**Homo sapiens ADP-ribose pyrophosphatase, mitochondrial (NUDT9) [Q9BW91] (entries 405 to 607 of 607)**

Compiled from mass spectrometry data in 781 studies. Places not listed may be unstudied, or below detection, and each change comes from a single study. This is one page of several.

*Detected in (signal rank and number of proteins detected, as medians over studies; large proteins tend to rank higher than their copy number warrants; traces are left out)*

- sperm	rank 3100 of 5000 (3 studies, 3000 to 3900)
- Mono-Mac-6 cells	rank 3400 of 6000 (1 study)
- Caco-2 cells	rank 3100 of 4900 (6 studies, 1500 to 4000)
- N/TERT-1 keratinocytes	rank 3600 of 6900 (1 study)
- HL-60 cells	rank 3300 of 5500 (4 studies, 1400 to 3400)
- Kasumi-1 cells	rank 2900 of 4500 (3 studies, 1800 to 3300)
- JHOC-5 cells	rank 3600 of 6900 (2 studies, 2700 to 4600)
- H4 cells	rank 3200 of 5100 (1 study)
- SK-N-BE(2) cells (Homo sapiens with Human alphaherpesvirus 3)	rank 3300 of 5600 (1 study)
- osteoblasts	rank 3700 of 7100 (1 study)
- pancreatic cancer cells	rank 3700 of 7000 (2 studies, 3100 to 4300)
- breast tumor	rank 3100 of 4900 (3 studies, 2600 to 4300)
- CA1 region of hippocampus	rank 3200 of 5300 (1 study)
- RC-K8 cells	rank 3900 of 7800 (1 study)
- HepAD38 cells	rank 2900 of 4400 (1 study)
- OV231 cells	rank 3800 of 7200 (1 study)
- KG-1a cells	rank 3400 of 6000 (1 study)
- mesenchymal stem cells	rank 3700 of 6900 (2 studies, 3500 to 3900)
- SW1463 cells	rank 4100 of 8600 (1 study)
- PSN1 cells	rank 4200 of 8900 (1 study)
- Huh7 cells	rank 3800 of 7400 (9 studies, middle half 3500 to 3800)
- medulloblastoma	rank 3900 of 7700 (2 studies, 3500 to 4300)
- A375 cells	rank 4000 of 8000 (5 studies, 3300 to 4300)
- NIH:OVCAR-3 cells	rank 3200 of 4900 (1 study)
- Flp-In 293 cells	rank 3900 of 7700 (1 study)
- Jurkat cells	rank 3900 of 7500 (7 studies, 3400 to 4300)
- OCI-AML5 cells	rank 3500 of 5900 (1 study)
- PNT1A cells	rank 3300 of 5300 (1 study)
- 143B cells	rank 3100 of 4500 (1 study)
- EGI-1 cells	rank 3500 of 5800 (1 study)
- ML-2 cells	rank 3500 of 5800 (1 study)
- neural stem cells	rank 4200 of 8400 (2 studies)
- iPSC-derived cardiomyocyte differentiation culture	rank 3000 of 4400 (1 study)
- HMy2.C1R cells	rank 4000 of 7700 (1 study)
- cortical organoids	rank 3200 of 4900 (3 studies, 1800 to 3300)
- iPSC-derived microglia	rank 3800 of 6700 (2 studies, 3200 to 4500)
- DAOY cells	rank 3900 of 7000 (1 study)
- 2-cell embryo	rank 3700 of 6100 (1 study)
- OPM-2 cells	rank 4200 of 8100 (1 study)
- BT-20 cells	rank 4200 of 8100 (1 study)
- THP-1 cells (Homo sapiens with Semliki Forest virus)	rank 3300 of 4900 (1 study)
- MelJuSo cells	rank 3900 of 6700 (1 study)
- Flp-In T-REx 293 cells	rank 4300 of 8300 (1 study)
- SU.86.86 cells	rank 4300 of 7900 (1 study)
- ovarian tumor	rank 4100 of 7300 (3 studies, 3900 to 4600)
- tumor pericytes	rank 3600 of 5600 (1 study)
- UM-UC-3 cells	rank 3500 of 5200 (1 study)
- medulloblastoma tumor	rank 4400 of 8300 (1 study)
- transplanted colon organoids	rank 4000 of 6700 (1 study)
- OCI-AML2 cells	rank 3800 of 6100 (1 study)
- A549 cells (Homo sapiens with Influenza B virus)	rank 3500 of 5300 (1 study)
- NCI-H660 cells	rank 4700 of 9500 (1 study)
- iPSC-derived cortical neurons	rank 3600 of 5500 (2 studies, 2800 to 4400)
- aortic smooth muscle cells	rank 3500 of 5300 (1 study)
- iPSC-derived neural cells	rank 4400 of 8300 (1 study)
- HFF-1 cells (Homo sapiens with Human betaherpesvirus 5)	rank 3500 of 5100 (1 study)
- NCI-H1568 cells	rank 4200 of 7200 (1 study)
- brain microvascular endothelial cells	rank 3600 of 5300 (3 studies, 3300 to 3800)
- iPSC-derived neuronal cells	rank 4300 of 7600 (1 study)
- mobilized peripheral blood CD34+ cells	rank 4500 of 8300 (1 study)
- NB4 cells	rank 3800 of 6000 (1 study)
- NCI-H2030 cells	rank 3700 of 5600 (2 studies, 3300 to 4200)
- RS4;11 cells	rank 3800 of 5800 (1 study)
- colon organoids	rank 4300 of 7500 (1 study)
- LM3 cells	rank 3600 of 5300 (1 study)
- HEL92.1.7 cells	rank 3800 of 5800 (1 study)
- HCCLM3 cells	rank 3800 of 5800 (1 study)
- liver metastasis	rank 4200 of 7000 (1 study)
- Panc 10.05 cells	rank 3700 of 5500 (1 study)
- skin	rank 3700 of 5300 (2 studies, 3600 to 3800)
- AC16 cells	rank 4100 of 6500 (2 studies, 4000 to 4200)
- QBI-293 cells	rank 4200 of 7000 (1 study)
- cultured breast cell line	rank 4200 of 6900 (1 study)
- iPSC-derived endothelial cells	rank 4200 of 6700 (1 study)
- thoracic aorta	rank 4200 of 6800 (1 study)
- SET-2 cells	rank 3900 of 5900 (1 study)
- pancreatic stroma	rank 3700 of 5300 (1 study)
- iPSC-derived midbrain dopaminergic neurons	rank 4200 of 6800 (2 studies, 4100 to 4300)
- MFM223 and MDA-MB-231 cells	rank 4300 of 6900 (1 study)
- RCC4 cells	rank 4100 of 6300 (1 study)
- CD4+ T cells	rank 4500 of 7700 (1 study)
- MV4-11 cells	rank 4300 of 7000 (4 studies, 3600 to 5100)
- 1BR3-hTERT cells	rank 4500 of 7400 (1 study)
- brain	rank 4200 of 6300 (1 study)
- peripheral blood mononuclear cells	rank 4400 of 6600 (1 study)
- white matter	rank 4500 of 6900 (1 study)
- breast	rank 4600 of 7300 (1 study)
- leukemic stem/progenitor cells	rank 4800 of 7800 (1 study)
- NCI-H929 cells	rank 5100 of 8500 (1 study)
- CD34+ hematopoietic stem/progenitor cells	rank 4700 of 7000 (1 study)
- JJN-3 cells	rank 5300 of 8400 (1 study)
- MEG-01 cells	rank 5000 of 7300 (2 studies, 4800 to 5100)
- KYSE-270 cells	rank 5300 of 8300 (1 study)
- KBM-7 cells	rank 5200 of 7500 (1 study)
- COR-L24 cells	rank 5900 of 8500 (1 study)
- iPSC-derived dopaminergic neurons	rank 6100 of 8800 (1 study)

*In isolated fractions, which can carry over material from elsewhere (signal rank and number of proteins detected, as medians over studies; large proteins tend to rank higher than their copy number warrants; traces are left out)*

- PC-3 cells, extracellular vesicles	rank 110 of 3600 (1 study)
- WI-26 fibroblasts, culture medium	rank 400 of 2000 (1 study)
- LS1034 cells, culture medium	rank 780 of 5700 (1 study)
- brain, sarkosyl-insoluble fraction	rank 570 of 2500 (1 study)
- fibroblasts, cytosol (Homo sapiens with Murine respirovirus)	rank 1200 of 5900 (1 study)
- HEK293T cells, REEP5-positive ER membrane vesicles	rank 950 of 3700 (1 study)
- fibroblasts, cytosol	rank 1200 of 6100 (1 study)
- SW480 cells, culture medium	rank 1400 of 5100 (1 study)

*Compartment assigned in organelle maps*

- cytosol (UniProt gives mitochondrion)	U2OS cells, SGBS adipocytes, A549 cells
- mitochondrion	Flp-In 293 cells, HEK293 cells

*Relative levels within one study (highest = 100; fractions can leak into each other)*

- SK-BR-3 cells 100, HCC1954 cells 75, MCF7 cells 73, LCC2 cells 73, down to HCC1187 cells 55
- CAL-51 cells 100, HCC38 cells 90, T47D cells 78, HCC1419 cells 75, down to SUM149PT cells 55
- hepatocytes 100, liver sinusoidal endothelial cells 46, hepatic stellate cells 41, Kupffer cells 14
- ME-1 cells 100, PL-21 cells 94, PLB-985 cells 94, EOL-1 cells 91, down to KG-1 cells 31
- SH-4 cells 100, G-361 cells 97, SK-MEL-1 cells 84, SK-MEL-3 cells 69, down to A375 cells 37
- TT cells 100, SU.86.86 cells 58, KYSE-270 cells 29, COR-L24 cells 23
- CAL-33 cells 100, SK-N-AS cells 85, HEK293T cells 74, Jurkat cells 35
- PH5CH hepatocytes 100, PLC/PRF/5 cells 95, Hep3B cells 92, SNU-182 cells 74, down to HuH-6 cells 38
- MIA PaCa-2 cells 100, HPAC cells 94, PANC-1 cells 66, AsPC-1 cells 59, down to Panc 10.05 cells 34
- PH5CH cells 100, PLC/PRF/5 cells 95, Hep3B cells 92, PH5CM-LTb1 cells 84, down to Huh-6 cells 38
- OVSAHO cells 100, A2780 cells 88, IGROV1 cells 67, SK-OV-3 cells 60, down to CaOV3 cells 31
- fractions of neural stem cells: cytosol 100, whole 83, nucleus 24
- NOMO-1 cells 100, K562 cells 79, MOLM-16 cells 31
- fractions of HEK293T cells: REEP5-positive ER membrane vesicles 100, microsomes 45, whole 43
- fractions of HEK293T cells: SEC61b-positive ER membrane vesicles 100, whole 55, microsomes 47
- fractions of MDA-MB-231 cells: motile vesicles 100, blebbisomes 39, large extracellular vesicles 31, small extracellular vesicles 8

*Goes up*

- PRDX6 knockdown vs control siRNA, both with 4 Gy ionizing radiation [human A549 lung carcinoma cells]: 1.5× (n=3)
- doxycycline-induced EWSR1-FLI1 knockdown vs untreated [human A673 Ewing sarcoma cells with doxycycline-inducible EWSR1-FLI1 shRNA]: 1.9× (n=3)
- EBV infection (2 days) vs uninfected [primary B cells isolated from human peripheral blood and cultured]: 1.4× (n=3)
- EBV infection (4 days) vs uninfected [primary B cells isolated from human peripheral blood and cultured]: 1.3× (n=3)
- EBV infection (7 days) vs uninfected [primary B cells isolated from human peripheral blood and cultured]: 1.3× (n=3)
- EBV infection (14 days) vs uninfected [primary B cells isolated from human peripheral blood and cultured]: 1.3× (n=3)
- EBV infection (28 days) vs uninfected [primary B cells isolated from human peripheral blood and cultured]: 1.4× (n=3)
- triple-negative breast tumor vs matched adjacent non-tumor tissue [surgically resected breast tissue from patients with triple-negative breast cancer]: 2.2× (n=9)
- covalent PIN1 inhibitor CL41 vs DMSO [cultured human cells]: 1.4× (n=2)
- covalent PIN1 inhibitor CL71 vs DMSO [cultured human cells]: 1.4× (n=2)
- Torin2 (24 h) vs DMSO [human HMC3 microglial cells]: 1.6× (n=3)
- day 17 of differentiation vs day 0 iPSCs [human Ff-I01 iPSCs differentiated into hepatocyte-like cells in 2D culture]: 2.4× (n=2)
- day 21 of differentiation vs day 0 iPSCs [human Ff-I01 iPSCs differentiated into hepatocyte-like cells in 2D culture]: 2.6× (n=3)
- apical-out suspension culture vs Matrigel culture, both in differentiation medium for 6 days [human jejunal enteroids derived from adult stem cells]: 2.4× (n=4)
- differentiation day 3 (72 h) vs proliferating myoblasts (day -1) [immortalized human KM155C25 skeletal muscle satellite cells]: 1.5× (n=3)
- differentiation day 4 (96 h) vs proliferating myoblasts (day -1) [immortalized human KM155C25 skeletal muscle satellite cells]: 2× (n=3)
- alcohol-related cirrhosis vs healthy liver [RIPA-soluble protein fraction of human liver tissue]: 1.9× (n=11)
- LNCaP prostate cancer cells vs benign RWPE-1 cells, both in MEM [human LNCaP prostate cancer cells vs human RWPE-1 benign prostate epithelial cells]: 1.6× (n=3)
- 10 nM R1881 vs ethanol vehicle [human LNCaP cells grown in charcoal-stripped serum medium]: 3.7× (n=3)
- FGF2 (24 h) vs control [human MCF-7 breast cancer cells]: 2.2× (n=3)
- FGF4 (24 h) vs control [human MCF-7 breast cancer cells]: 1.8× (n=3)
- IGF1 supplementation vs none, day 5 of differentiation [primary human myotubes differentiated in culture from skeletal muscle myoblasts in serum-free medium]: 1.6× (n=4)
- day 10 vs day 1 of differentiation, without IGF1 [primary human myotubes differentiated in culture from skeletal muscle myoblasts in serum-free medium]: 1.9× (n=4)
- day 10 vs day 1 of differentiation, with IGF1 [primary human myotubes differentiated in culture from skeletal muscle myoblasts in serum-free medium]: 2.4× (n=4)
- RMC-7977 (168 h) vs DMSO [human PANC-1 pancreatic cancer cells]: 1.5× (n=3)
- day 59 duct-like organoids vs day 13 pancreatic progenitors [pancreatic cells differentiated in vitro from human embryonic stem cell line HUES8]: 1.8× (n=3)
- palbociclib alone (enlarged) vs palbociclib plus Torin1 for 6 days [human RPE1 cells arrested in G1 with palbociclib]: 1.4× (n=3)
- GRASP55 knockout vs wild type [secreted proteins in culture medium of human WI-26 fibroblasts]: 1.7× (n=4)
- miR-141 overexpression vs scrambled control [human WPMY-1 prostate stromal cells]: 1.6× (n=3)

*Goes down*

- 3D culture vs 2D culture [human C3A hepatocellular carcinoma cells]: 1.9× (n=3)
- day 25 vs day 0 of differentiation [human cerebral organoids derived from stem cells]: 1.4× (n=4)
- day 43 vs day 0 of differentiation [human cerebral organoids derived from stem cells]: 1.5× (n=4)
- day 70 vs day 0 of differentiation [human cerebral organoids derived from stem cells]: 1.3× (n=4)
- day 120 vs day 0 of differentiation [human cerebral organoids derived from stem cells]: 1.4× (n=4)
- cortical organoids (IDMA medium) vs undifferentiated iPSCs [10-week cortical organoids differentiated from human induced pluripotent stem cells vs human induced pluripotent stem cells (UCLiOO017-A-1 line)]: 1.5× (n=3)
- cortical organoids (BrainPhys medium) vs undifferentiated iPSCs [10-week cortical organoids differentiated from human induced pluripotent stem cells vs human induced pluripotent stem cells (UCLiOO017-A-1 line)]: 1.5× (n=3)
- neoplastic parenchyma vs histologically healthy acinar parenchyma [microdissected parenchymal regions of pancreas from pancreatic ductal adenocarcinoma patients]: 3.9× (n=9)
- Alzheimer's disease (Braak 4-6) vs non-demented controls (Braak 0-3) [frontal cortex tissue homogenates from human donors]: 1.8× (n=30)
- cerebral amyloid angiopathy vs non-demented controls (Braak 0-3) [frontal cortex tissue homogenates from human donors]: 2.1× (n=5)
- MRPS27 knockout vs wild type [human HEK293 cells]: 1.9× (n=4)
- LYN knockout vs wild type [secreted proteins in serum-free conditioned medium of human HS-5 bone marrow stromal cells]: quantified only in LYN WT (n=3)
- miR-940 overexpression vs control pre-miR transfection [human HT-1080 fibrosarcoma cells]: quantified only in control miR (n=4)
- Ngn2-induced neurons (18 days) vs hiPSCs [human hiPSC-derived Ngn2-induced neurons vs human hiPSCs]: 1.6× (n=2)
- day 6 vs day 0 of neuronal differentiation [H9 human embryonic stem cells differentiating into induced neurons by NGN2 induction]: 1.5× (n=2)
- day 8 vs day 0 of neuronal differentiation [H9 human embryonic stem cells differentiating into induced neurons by NGN2 induction]: 1.5× (n=2)
- day 10 vs day 0 of neuronal differentiation [H9 human embryonic stem cells differentiating into induced neurons by NGN2 induction]: 1.5× (n=2)
- day 12 vs day 0 of neuronal differentiation [H9 human embryonic stem cells differentiating into induced neurons by NGN2 induction]: 1.6× (n=2)
- 9 days of differentiation vs undifferentiated iPSCs [human iPSC-derived NGN2-induced glial-free excitatory neurons (igNeurons) differentiated from iPSCs]: 2× (n=3)
- day 3 of neuronal differentiation vs undifferentiated iPSCs [human KOLF2.1J iPSCs differentiated into neurons in culture]: 2× (n=5)
- day 7 of neuronal differentiation vs undifferentiated iPSCs [human KOLF2.1J iPSCs differentiated into neurons in culture]: 4.4× (n=5)
- day 10 of neuronal differentiation vs undifferentiated iPSCs [human KOLF2.1J iPSCs differentiated into neurons in culture]: 2.7× (n=5)
- day 14 of neuronal differentiation vs undifferentiated iPSCs [human KOLF2.1J iPSCs differentiated into neurons in culture]: 2.4× (n=5)
- day 21 of neuronal differentiation vs undifferentiated iPSCs [human KOLF2.1J iPSCs differentiated into neurons in culture]: 2× (n=5)
- day 5 vs day 0 of doxycycline-induced NGN3 differentiation [human NGN3-inducible iPSC-derived neurons (NGN3m line) differentiated in culture]: 2.1× (n=3)
- day 9 of differentiation vs day 0 iPSCs [human Ff-I01 iPSCs differentiated into hepatocyte-like cells in 2D culture]: 1.6× (n=3)
- chronic BRAF-inhibitor resistant vs parental, both DMSO-treated [human K029A melanoma cells]: 1.6× (n=3)
- hepatocellular carcinoma tumor vs matched adjacent non-tumor tissue [liver tissue of hepatocellular carcinoma patients]: 1.6× (n=8)
- lymphocyte-rich hepatocellular carcinoma vs adjacent normal tissue [formalin-fixed paraffin-embedded liver tissue from patients with hepatocellular carcinoma]: 2× (n=13)
- TR-57 (150 nM, 48 h) vs DMSO vehicle [human MDA-MB-231 triple-negative breast cancer cells]: 1.7× (n=11)
- radioresistant vs parental (radiosensitive) [human MDA-MB-231 triple-negative breast cancer cells]: 1.6× (n=3)
- pancreatoblastoma vs normal [formalin-fixed paraffin-embedded pancreas tissue from people]: 2.2× (n=9)
- pancreatic ductal adenocarcinoma vs normal [formalin-fixed paraffin-embedded pancreas tissue from people]: quantified only in normal (n=9)
- PC3 prostate cancer cells vs benign RWPE-1 cells, both in MEM [human PC3 prostate cancer cells vs human RWPE-1 benign prostate epithelial cells]: 2.9× (n=3)
- 7 days after wounding vs 1 day after wounding [full-thickness skin biopsies from leg wounds of healthy older adults]: 1.4× (n=14)
- 4 days vs 0 min of differentiation [human pluripotent stem cells differentiating into cerebral organoids]: 1.4× (n=4)
- 8 days vs 0 min of differentiation [human pluripotent stem cells differentiating into cerebral organoids]: 1.3× (n=4)
- MZ1-resistant vs parental [human SUM159 breast cancer cells]: 2.8× (n=4)

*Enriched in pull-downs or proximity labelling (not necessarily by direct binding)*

- wild-type eGFP-FUS co-IP vs FLAG-eGFP control co-IP [anti-GFP co-IPs from human HEK293T cells expressing eGFP-tagged proteins]: quantified only in WT FUS (n=3)
- P525L eGFP-FUS co-IP vs FLAG-eGFP control co-IP [anti-GFP co-IPs from human HEK293T cells expressing eGFP-tagged proteins]: quantified only in P525L FUS (n=3)
- TLR7 probe vs IgG control [streptavidin pull-downs of cell-surface proximity-labelled human MEL562 melanoma cells]: 12× (n=3)

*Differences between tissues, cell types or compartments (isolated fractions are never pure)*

- nuclear fraction vs cytoplasmic fraction [Homo sapiens HEK293F cells]: quantified only in cytoplasm input (n=4)
- KURAMOCHI vs OVSAHO cells [Homo sapiens]: 1.8× lower (n=6)
- liver sinusoidal endothelial cells vs hepatocytes [Homo sapiens]: 2.2× lower (n=3)
- MoVes vs small EVs [extracellular vesicles from human MDA-MB-231 breast cancer cells]: 12× higher (n=3)
- nucleus vs whole cell input [human neural stem cells]: 3.3× lower (n=4)
- nucleus vs cytosol [human neural stem cells]: 4.1× lower (n=4)
- hSYN1::dTomato+ neurons vs SOX2::EGFP+ progenitors at day 60 [Homo sapiens]: 1.4× higher (n=3)
- PC3 vs 22RV1 cells, both vehicle controls in full medium [Homo sapiens]: 4× lower (n=2)

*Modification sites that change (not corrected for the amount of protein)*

- S121 phosphorylation (Q9BW91): LB-100 (4 µM, 12 h) vs untreated [human SW-480 colorectal adenocarcinoma cells]: 2.3× higher (n=4)
- S68 phosphorylation (Q9BW91): DYRK1B-SFB overexpression (doxycycline, 36 h) vs DYRK1B control line [human RPE1 epithelial cells]: 1.4× higher (n=2)
- T67 phosphorylation (Q9BW91): 30 min anti-IgM stimulation vs unstimulated, both with DMSO solvent [human BL-2 Burkitt lymphoma cells]: 1.6× lower (n=2)